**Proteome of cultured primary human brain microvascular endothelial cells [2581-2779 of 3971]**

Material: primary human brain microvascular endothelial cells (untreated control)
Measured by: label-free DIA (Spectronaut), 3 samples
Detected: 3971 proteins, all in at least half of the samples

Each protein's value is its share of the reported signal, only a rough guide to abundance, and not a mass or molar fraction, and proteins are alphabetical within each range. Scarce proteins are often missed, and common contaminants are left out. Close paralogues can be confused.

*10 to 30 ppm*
Active breakpoint cluster region-related protein (ABR)
Afadin (AFDN)
Arf-GAP domain and FG repeat-containing protein 1 (AGFG1)
Rho guanine nucleotide exchange factor 12 (ARHGEF12)
Arylsulfatase B (ARSB)
Probable bifunctional dTTP/UTP pyrophosphatase/methyltransferase protein (ASMTL)
Tether containing UBX domain for GLUT4 (ASPSCR1)
Outer mitochondrial transmembrane helix translocase (ATAD1)
BAG family molecular chaperone regulator 5 (BAG5)
Bcl-2-like protein 1 (BCL2L1)
Protein bicaudal D homolog 2 (BICD2)
Bleomycin hydrolase (BLMH)
Bisphosphoglycerate mutase (BPGM)
BRO1 domain-containing protein BROX (BROX)
Voltage-dependent calcium channel subunit alpha-2/delta-1 (CACNA2D1)
Caspase-7 (CASP7)
Carbonyl reductase [NADPH] 3 (CBR3)
Chromobox protein homolog 5 (CBX5)
Cyclin-Y (CCNY)
Cyclin-Y-like protein 1 (CCNYL1)
Translation initiation factor eIF2 assembly protein (CDC123)
Cell division cycle protein 16 homolog (CDC16)
Cyclin-dependent kinase 9 (CDK9)
CCAAT/enhancer-binding protein zeta (CEBPZ)
Centromere protein I (CENPI)
CLIP-associating protein 1 (CLASP1)
ATP-dependent Clp protease proteolytic subunit, mitochondrial (CLPP)
Lipid scramblase CLPTM1L (CLPTM1L)
Bifunctional coenzyme A synthase (COASY)
Conserved oligomeric Golgi complex subunit 4 (COG4)
COMM domain-containing protein 2 (COMMD2)
COP9 signalosome complex subunit 7b (COPS7B)
Carnitine O-palmitoyltransferase 2, mitochondrial (CPT2)
Casein kinase I isoform alpha (CSNK1A1)
Casein kinase II subunit beta (CSNK2B)
Cullin-5 (CUL5)
Spliceosome-associated protein CWC15 homolog (CWC15)
Acyl-CoA-binding protein (DBI)
Lariat debranching enzyme (DBR1)
Probable ATP-dependent RNA helicase DDX52 (DDX52)
Diacylglycerol kinase alpha (DGKA)
Dynein light chain Tctex-type 3 (DYNLT3)
Very long chain fatty acid elongase 1 (ELOVL1)
Elongator complex protein 3 (ELP3)
Endoplasmic reticulum membrane protein complex subunit 7 (EMC7)
Echinoderm microtubule-associated protein-like 4 (EML4)
EPM2A-interacting protein 1 (EPM2AIP1)
General transcription and DNA repair factor IIH helicase subunit XPD (ERCC2)
Endoplasmic reticulum-Golgi intermediate compartment protein 3 (ERGIC3)
FAM45BP
Protein FAM50A (FAM50A)
Fatty acyl-CoA reductase 1 (FAR1)
F-box only protein 7 (FBXO7)
FK506-binding protein 15 (FKBP15)
Alpha-(1,6)-fucosyltransferase (FUT8)
GA-binding protein alpha chain (GABPA)
N-acetylgalactosaminyltransferase 7 (GALNT7)
Vitamin K-dependent gamma-carboxylase (GGCX)
Cytokine-like nuclear factor N-PAC (GLYR1)
Growth factor receptor-bound protein 10 (GRB10)
Beta-adrenergic receptor kinase 1 (GRK2)
General transcription factor 3C polypeptide 1 (GTF3C1)
GTP-binding protein 1 (GTPBP1)
Beta-glucuronidase (GUSB)
Histone acetyltransferase type B catalytic subunit (HAT1)
Inactive hydroxysteroid dehydrogenase-like protein 1 (HSDL1)
17S U2 SnRNP complex component HTATSF1 (HTATSF1)
NF-kappa-B essential modulator (IKBKG)
Interleukin-6 receptor subunit beta (IL6ST)
Integrin-linked kinase-associated serine/threonine phosphatase 2C (ILKAP)
U3 small nucleolar ribonucleoprotein protein IMP4 (IMP4)
Importin-8 (IPO8)
Interferon regulatory factor 3 (IRF3)
Pre-mRNA-splicing factor ISY1 homolog (ISY1)
Integrin beta-5 (ITGB5)
Lysine-specific demethylase 3B (KDM3B)
Uncharacterized protein KIAA2013 (KIAA2013)
Lysophospholipase-like protein 1 (LYPLAL1)
LysM and putative peptidoglycan-binding domain-containing protein 2 (LYSMD2)
Microtubule-associated protein 1 light chain 3 beta 2 (MAP1LC3B2/MAP1LC3B)
Muscleblind-like protein 1 (MBNL1)
Hepatocyte growth factor receptor (MET)
Methyltransferase-like 26 (METTL26)
Mixed lineage kinase domain-like protein (MLKL)
MOB kinase activator 2 (MOB2)
Mannose-P-dolichol utilization defect 1 protein (MPDU1)
Myelin protein zero-like protein 1 (MPZL1)
Large ribosomal subunit protein uL14m (MRPL14)
Large ribosomal subunit protein uL2m (MRPL2)
Large ribosomal subunit protein mL40 (MRPL40)
Large ribosomal subunit protein mL46 (MRPL46)
Large ribosomal subunit protein mL66 (MRPS18A)
Small ribosomal subunit protein uS3m (MRPS24)
Small ribosomal subunit protein bS1m (MRPS28)
Large ribosomal subunit protein mL65 (MRPS30)
Small ribosomal subunit protein mS31 (MRPS31)
Small ribosomal subunit protein uS7m (MRPS7)
Myelin expression factor 2 (MYEF2)
N-alpha-acetyltransferase 25, NatB auxiliary subunit (NAA25)
Neurochondrin (NCDN)
NADH dehydrogenase [ubiquinone] 1 beta subcomplex subunit 3 (NDUFB3)
NADH dehydrogenase [ubiquinone] 1 beta subcomplex subunit 7 (NDUFB7)
NADH dehydrogenase [ubiquinone] 1 subunit C2 (NDUFC2)
E3 ubiquitin-protein ligase NEDD4 (NEDD4)
Negative elongation factor B (NELFB)
Nuclear factor NF-kappa-B p100 subunit (NFKB2)
Nucleolar protein 14 (NOP14)
FMR1-interacting protein NUFIP2 (NUFIP2)
OCIA domain-containing protein 2 (OCIAD2)
UDP-N-acetylglucosamine--peptide N-acetylglucosaminyltransferase 110 kDa subunit (OGT)
Deubiquitinase OTUD6B (OTUD6B)
Proteasomal ATPase-associated factor 1 (PAAF1)
Phosphofurin acidic cluster sorting protein 1 (PACS1)
Paladin (PALD1)
Poly(A) polymerase alpha (PAPOLA)
Pericentriolar material 1 protein (PCM1)
Phosducin-like protein (PDCL)
Protein pelota homolog (PELO)
Phospholipid phosphatase 3 (PLPP3)
Plexin-B2 (PLXNB2)
DNA-directed RNA polymerase II subunit RPB9 (POLR2I)
Protein phosphatase 1A (PPM1A)
Protein phosphatase 1 regulatory subunit 12C (PPP1R12C)
26S proteasome non-ATPase regulatory subunit 10 (PSMD10)
Prostaglandin E synthase 2 (PTGES2)
Putative peptidyl-tRNA hydrolase PTRHD1 (PTRHD1)
Pumilio homolog 3 (PUM3)
Transcriptional regulator protein Pur-beta (PURB)
Pseudouridylate synthase 1 homolog (PUS1)
Apoptosis-associated speck-like protein containing a CARD (PYCARD)
Glutaminyl-peptide cyclotransferase-like protein (QPCTL)
Queuine tRNA-ribosyltransferase catalytic subunit 1 (QTRT1)
Queuine tRNA-ribosyltransferase accessory subunit 2 (QTRT2)
Rab GTPase-binding effector protein 1 (RABEP1)
Ras GTPase-activating protein 1 (RASA1)
Serine hydrolase RBBP9 (RBBP9)
RNA binding motif protein, X-linked-like-1 (RBMXL1)
E3 ubiquitin-protein ligase RBX1 (RBX1)
Retinol dehydrogenase 14 (RDH14)
Replication factor C subunit 3 (RFC3)
E3 ubiquitin-protein ligase RNF114 (RNF114)
E3 ubiquitin-protein ligase RNF213 (RNF213)
RNA polymerase II-associated protein 1 (RPAP1)
Ribose-5-phosphate isomerase (RPIA)
Small ribosomal subunit protein eS24 (RPS24)
RNA polymerase-associated protein RTF1 homolog (RTF1)
Serine--tRNA ligase, mitochondrial (SARS2)
45 kDa calcium-binding protein (SDF4)
Protein sel-1 homolog 1 (SEL1L)
SH3 domain-binding protein 4 (SH3BP4)
NAD-dependent protein deacylase sirtuin-5, mitochondrial (SIRT5)
Solute carrier family 38 member 10 (SLC38A10)
Small acidic protein (SMAP)
SWI/SNF-related matrix-associated actin-dependent regulator of chromatin subfamily A member 4 (SMARCA4)
Nonsense-mediated mRNA decay factor SMG9 (SMG9)
Survival of motor neuron-related-splicing factor 30 (SMNDC1)
Sorting nexin-4 (SNX4)
Superoxide dismutase [Mn], mitochondrial (SOD2)
Protein spinster homolog 1 (SPNS1)
Proto-oncogene tyrosine-protein kinase Src (SRC)
Single-stranded DNA-binding protein, mitochondrial (SSBP1)
Signal transducer and activator of transcription 5A (STAT5A)
Serine/threonine-protein kinase 10 (STK10)
Syntaxin-4 (STX4)
Syntaxin-binding protein 3 (STXBP3)
Synapse-associated protein 1 (SYAP1)
Antigen peptide transporter 1 (TAP1)
TBC1 domain family member 13 (TBC1D13)
Serine/threonine-protein kinase TBK1 (TBK1)
F-box-like/WD repeat-containing protein TBL1XR1 (TBL1XR1)
Teneurin-3 (TENM3)
Alpha-globin transcription factor CP2 (TFCP2)
Transforming growth factor beta-1 proprotein (TGFB1)
THO complex subunit 2 (THOC2)
Triokinase/FMN cyclase (TKFC)
Transmembrane emp24 domain-containing protein 3 (TMED3)
Trafficking protein particle complex subunit 12 (TRAPPC12)
E3 ubiquitin-protein ligase TRIM47 (TRIM47)
Thyroid receptor-interacting protein 6 (TRIP6)
Translin-associated protein X (TSNAX)
Tetraspanin-14 (TSPAN14)
Tubulin gamma-1 chain (TUBG1)
Uveal autoantigen with coiled-coil domains and ankyrin repeats (UACA)
Putative E3 ubiquitin-protein ligase UBR7 (UBR7)
Uridine phosphorylase 1 (UPP1)
Unhealthy ribosome biogenesis protein 2 homolog (URB2)
Vesicle-associated membrane protein 7 (VAMP7)
Vacuolar protein sorting-associated protein 18 homolog (VPS18)
Vacuolar protein-sorting-associated protein 25 (VPS25)
Vacuolar protein sorting-associated protein 33B (VPS33B)
Vesicle transport through interaction with t-SNAREs homolog 1B (VTI1B)
pre-mRNA 3' end processing protein WDR33 (WDR33)
tRNA (guanine-N(7)-)-methyltransferase non-catalytic subunit WDR4 (WDR4)
Exportin-4 (XPO4)
Xyloside xylosyltransferase 1 (XXYLT1)
Transcriptional coactivator YAP1 (YAP1)
Tyrosine--tRNA ligase, mitochondrial (YARS2)
YLP motif-containing protein 1 (YLPM1)
Centromere/kinetochore protein zw10 homolog (ZW10)